Danio rerio Phosphoglycerate kinase (pgk1)

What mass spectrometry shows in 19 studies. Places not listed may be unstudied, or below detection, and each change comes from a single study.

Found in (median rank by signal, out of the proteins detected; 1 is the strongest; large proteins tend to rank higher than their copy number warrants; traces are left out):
- ventricle — rank 33 of 5000 (1 study)
- atrium — rank 43 of 5300 (1 study)
- larva — rank 100 of 6000 (1 study)
- heart ventricle — rank 29 of 440 (1 study)
- eye — rank 77 of 1700 (2 studies, 62 to 92)
- liver — rank 100 of 3000 (2 studies, 87 to 120)
- heart — rank 72 of 1200 (1 study)
- testis — rank 71 of 1100 (1 study)
- PAC2 cells — rank 180 of 6400 (1 study)
- sperm — rank 170 of 4700 (1 study)
- tectum and habenula — rank 76 of 720 (1 study)
- heart atrium — rank 88 of 830 (1 study)
- larval trunk — rank 300 of 5700 (1 study)
- telencephalon — rank 110 of 700 (1 study)
- embryo — rank 170 of 1000 (2 studies, 160 to 180)
- medulla oblongata — rank 140 of 580 (1 study)
- endothelial cells — rank 280 of 2000 (1 study)
- gastrointestinal tract — rank 330 of 1700 (1 study)

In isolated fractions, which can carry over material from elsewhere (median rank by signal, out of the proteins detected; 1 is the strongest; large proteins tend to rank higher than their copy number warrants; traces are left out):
- lens, cortex — rank 72 of 1600 (1 study)
- lens, nucleus — rank 93 of 1500 (1 study)
- heart ventricle, half-decellularized extracellular matrix — rank 52 of 370 (1 study)
- skeletal muscle, mitochondria — rank 100 of 1100 (1 study)
- heart ventricle, decellularized extracellular matrix — rank 68 of 360 (1 study)
- retina photoreceptors, outer segments — rank 140 of 1000 (1 study)

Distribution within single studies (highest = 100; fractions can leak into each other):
- fractions of heart ventricle: whole 100, half-decellularized extracellular matrix 44, decellularized extracellular matrix 34